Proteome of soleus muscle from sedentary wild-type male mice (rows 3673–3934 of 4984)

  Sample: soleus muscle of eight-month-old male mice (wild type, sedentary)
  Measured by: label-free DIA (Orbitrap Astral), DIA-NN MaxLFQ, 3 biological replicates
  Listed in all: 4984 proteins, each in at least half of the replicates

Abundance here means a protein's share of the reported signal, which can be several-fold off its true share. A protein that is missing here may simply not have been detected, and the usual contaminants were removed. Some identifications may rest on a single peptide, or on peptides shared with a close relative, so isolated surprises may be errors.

  Pdxp; 7.3 ppm
  Mgp; 7.3 ppm
  P18528 – Ig heavy chain V region 6.96; 7.3 ppm
  Kif13b; 7.2 ppm
  Nrp1; 7.2 ppm
  Pfkfb2; 7.2 ppm
  Abcc4; 7.2 ppm
  Sec24d; 7.2 ppm
  Acy3; 7.2 ppm
  Smarca5; 7.2 ppm
  Nup210; 7.2 ppm
  Ipo11; 7.2 ppm
  Mettl13; 7.2 ppm
  Pnpla2; 7.2 ppm
  Impact; 7.2 ppm
  Usp19; 7.2 ppm
  Rab28; 7.2 ppm
  Dusp28; 7.2 ppm
  Fermt3; 7.2 ppm
  Dennd10; 7.2 ppm
  Pabpn1; 7.2 ppm
  Anks1a; 7.2 ppm
  Zng1; 7.1 ppm
  Pnn; 7.1 ppm
  Poglut1; 7.1 ppm
  Ppp1cc; 7.1 ppm
  Kif13a; 7.1 ppm
  Rbm22; 7.1 ppm
  Babam2; 7.1 ppm
  Ncstn; 7.1 ppm
  Wdr5; 7.1 ppm
  Igkv8-28; 7.1 ppm
  Nfkb1; 7.1 ppm
  Adss2; 7.1 ppm
  Alg1; 7.1 ppm
  Alkbh6; 7.1 ppm
  Lama3; 7 ppm
  Vps41; 7 ppm
  Pus1; 7 ppm
  Pofut1; 7 ppm
  Wasf2; 7 ppm
  Thbs2; 7 ppm
  Fam185a; 7 ppm
  Fkbp8; 7 ppm
  Nisch; 7 ppm
  Rcan1; 7 ppm
  Lrrfip2; 7 ppm
  Git1; 7 ppm
  Ipo13; 7 ppm
  Gde1; 7 ppm
  Tpcn1; 7 ppm
  Atox1; 7 ppm
  Ppp1r11; 7 ppm
  Ighv6-3; 7 ppm
  Mib1; 7 ppm
  Arhgef12; 7 ppm
  Lztfl1; 7 ppm
  Ccdc6; 7 ppm
  Cadm3; 6.9 ppm
  Tsr2; 6.9 ppm
  Xrn1; 6.9 ppm
  Exoc2; 6.9 ppm
  Rasa1; 6.9 ppm
  Fntb; 6.9 ppm
  Ggps1; 6.9 ppm
  Son; 6.9 ppm
  Lxn; 6.9 ppm
  Vps33a; 6.9 ppm
  Tmsb4x; 6.9 ppm
  Dhps; 6.9 ppm
  Dhx30; 6.9 ppm
  Spag7; 6.9 ppm
  Psme3; 6.9 ppm
  Cdc42bpb; 6.9 ppm
  P33monox; 6.8 ppm
  Gucy1a1; 6.8 ppm
  Fbln2; 6.8 ppm
  Erh; 6.8 ppm
  Itgb5; 6.8 ppm
  Rrm2b; 6.8 ppm
  Saraf; 6.8 ppm
  Cybc1; 6.8 ppm
  Cdk16; 6.8 ppm
  Ccdc93; 6.8 ppm
  Arhgef10l; 6.8 ppm
  Vps53; 6.8 ppm
  Pigw; 6.8 ppm
  Smap1; 6.8 ppm
  Sh2b1; 6.8 ppm
  Apoc1; 6.8 ppm
  Sntb1; 6.8 ppm
  Csk; 6.8 ppm
  Wls; 6.8 ppm
  Pex3; 6.7 ppm
  Vps11; 6.7 ppm
  Tnfaip2; 6.7 ppm
  Mettl22; 6.7 ppm
  Wdr82; 6.7 ppm
  Trak1; 6.7 ppm
  Abca5; 6.7 ppm
  Abhd6; 6.7 ppm
  Vit; 6.7 ppm
  Dnajc10; 6.7 ppm
  Chac2; 6.6 ppm
  Gvin1; 6.6 ppm
  Dcxr; 6.6 ppm
  Dnajc13; 6.6 ppm
  Rrad; 6.6 ppm
  Septin10; 6.6 ppm
  Adgrf5; 6.6 ppm
  Rabgap1; 6.6 ppm
  Csrp2; 6.6 ppm
  Egfr; 6.6 ppm
  Dmtn; 6.6 ppm
  Ncbp1; 6.6 ppm
  Fdx2; 6.6 ppm
  Tbk1; 6.6 ppm
  Tmcc1; 6.6 ppm
  Smyd5; 6.6 ppm
  Pdpk1; 6.6 ppm
  Tfeb; 6.6 ppm
  Pex2; 6.6 ppm
  Paxbp1; 6.6 ppm
  Klc4; 6.6 ppm
  Acot8; 6.6 ppm
  Itga5; 6.6 ppm
  Dock9; 6.6 ppm
  Gripap1; 6.6 ppm
  Nr3c1; 6.6 ppm
  Copz1; 6.6 ppm
  Dnaaf10; 6.6 ppm
  Ube3b; 6.5 ppm
  Aamp; 6.5 ppm
  Mospd2; 6.5 ppm
  Cert1; 6.5 ppm
  Man2b1; 6.5 ppm
  Pkn1; 6.5 ppm
  Vma22; 6.5 ppm
  Tstd3; 6.5 ppm
  Lgals9; 6.5 ppm
  Tmod2; 6.5 ppm
  Efemp1; 6.5 ppm
  P4ha1; 6.5 ppm
  Nup35; 6.5 ppm
  Pex12; 6.5 ppm
  Cpe; 6.5 ppm
  Npr2; 6.5 ppm
  Cdc37l1; 6.5 ppm
  Kti12; 6.5 ppm
  Tab1; 6.5 ppm
  Cnot1; 6.5 ppm
  Tp53bp1; 6.4 ppm
  Elp2; 6.4 ppm
  Armc6; 6.4 ppm
  Raver1; 6.4 ppm
  Mios; 6.4 ppm
  Fip1l1; 6.4 ppm
  Supt16h; 6.4 ppm
  Ache; 6.4 ppm
  Gsta2/Gsta1; 6.4 ppm
  Rpap3; 6.4 ppm
  Nudt15; 6.4 ppm
  Samd4a; 6.4 ppm
  Fam114a1; 6.4 ppm
  Man1a1; 6.4 ppm
  Slc9a2; 6.4 ppm
  Trabd; 6.4 ppm
  Nat10; 6.4 ppm
  Mon2; 6.4 ppm
  Exoc1; 6.4 ppm
  Necap1; 6.3 ppm
  Cfd; 6.3 ppm
  Dcaf7; 6.3 ppm
  Plod3; 6.3 ppm
  Ark2n; 6.3 ppm
  Rwdd4; 6.3 ppm
  Ipo9; 6.3 ppm
  Skic2; 6.3 ppm
  Icmt; 6.3 ppm
  Igtp; 6.3 ppm
  Pitpnc1; 6.3 ppm
  Polr2h; 6.3 ppm
  Sh3rf2; 6.3 ppm
  Mms19; 6.3 ppm
  Rpp30; 6.3 ppm
  Serpina10; 6.3 ppm
  Drap1; 6.3 ppm
  Csnk2a2; 6.3 ppm
  Lrrc14b; 6.3 ppm
  Cd248; 6.3 ppm
  Dmpk; 6.3 ppm
  Eef1e1; 6.3 ppm
  Niban2; 6.3 ppm
  Mast2; 6.2 ppm
  Rabep1; 6.2 ppm
  Nop16; 6.2 ppm
  Bag5; 6.2 ppm
  Zc3hav1; 6.2 ppm
  Tram1; 6.2 ppm
  Usp25; 6.2 ppm
  Itpkb; 6.2 ppm
  Papss2; 6.2 ppm
  Pex5; 6.2 ppm
  Sugp2; 6.2 ppm
  Col8a2; 6.2 ppm
  Urgcp; 6.2 ppm
  Map2k7; 6.2 ppm
  Eef1akmt1; 6.2 ppm
  Cd2bp2; 6.2 ppm
  Slc35b2; 6.2 ppm
  Mprip; 6.2 ppm
  Agpat5; 6.1 ppm
  Nos3; 6.1 ppm
  Rmdn3; 6.1 ppm
  Washc4; 6.1 ppm
  Mtrr; 6.1 ppm
  Cwc27; 6.1 ppm
  Lyplal1; 6.1 ppm
  Pla2g6; 6.1 ppm
  Sfxn1; 6.1 ppm
  Grb10; 6.1 ppm
  Pfdn5; 6.1 ppm
  Arrb1; 6.1 ppm
  Ppp1r1a; 6.1 ppm
  Ighv6-5; 6.1 ppm
  Nolc1; 6.1 ppm
  Get4; 6.1 ppm
  Vps52; 6.1 ppm
  Nudt5; 6.1 ppm
  Tsc22d1; 6.1 ppm
  Tmem214; 6.1 ppm
  Tm6sf1; 6.1 ppm
  Mrps17; 6.1 ppm
  Saysd1; 6.1 ppm
  Ccar2; 6.1 ppm
  Mast1; 6.1 ppm
  Yif1a; 6.1 ppm
  Nck2; 6.1 ppm
  Seh1l; 6 ppm
  Ctsa; 6 ppm
  H1f10; 6 ppm
  Sppl2a; 6 ppm
  Cyb5d2; 6 ppm
  Fkbp15; 6 ppm
  Rufy3; 6 ppm
  Nme3; 6 ppm
  Prpf6; 6 ppm
  Npl; 6 ppm
  Gpihbp1; 5.9 ppm
  Ostc; 5.9 ppm
  P4ha2; 5.9 ppm
  Mast4; 5.9 ppm
  Pcsk6; 5.9 ppm
  Pfas; 5.9 ppm
  Stat6; 5.9 ppm
  Yrdc; 5.9 ppm
  Arglu1; 5.9 ppm
  Dynlrb1; 5.9 ppm
  Dtx3l; 5.9 ppm
  Thbs3; 5.9 ppm
  Fgf2; 5.9 ppm
  Elac2; 5.9 ppm